## Uncharacterized protein (5571832) in Aedes aegypti

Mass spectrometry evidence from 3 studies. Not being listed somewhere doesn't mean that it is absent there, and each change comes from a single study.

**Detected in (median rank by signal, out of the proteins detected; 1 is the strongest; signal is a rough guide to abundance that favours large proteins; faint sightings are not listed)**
- testis (Aedes aegypti with Wolbachia pipientis) [no. 27 of 2400 (1 study)]
- larva [no. 34 of 860 (1 study)]
- midgut [no. 220 of 2900 (1 study)]
- adult female [no. 300 of 450 (1 study)]

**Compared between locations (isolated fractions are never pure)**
- Aedes aegypti | early embryo vs testis | quantified only in testis (n=3)